## CASP5 (Caspase-5) in Homo sapiens [P51878]

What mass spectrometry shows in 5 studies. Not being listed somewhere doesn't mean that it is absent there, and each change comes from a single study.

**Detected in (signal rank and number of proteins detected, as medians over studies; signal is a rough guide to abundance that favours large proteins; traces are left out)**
- KKU-100 cells: #70 of 130 (1 study)
- colorectal tumor: #3900 of 10000 (1 study)
- colon organoids: #4400 of 6800 (1 study)

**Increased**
- LPS (6 h) vs unstimulated [human iPSC-derived macrophages (KOLF2 line) differentiated in culture]: 2x (n=3)
- LPS (24 h) vs unstimulated [human iPSC-derived macrophages (KOLF2 line) differentiated in culture]: 1.9x (n=3)

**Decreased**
- 5 uM brequinar (24 h) vs DMSO [human PaTu-8902 pancreatic cancer cells]: 1.4x (n=3)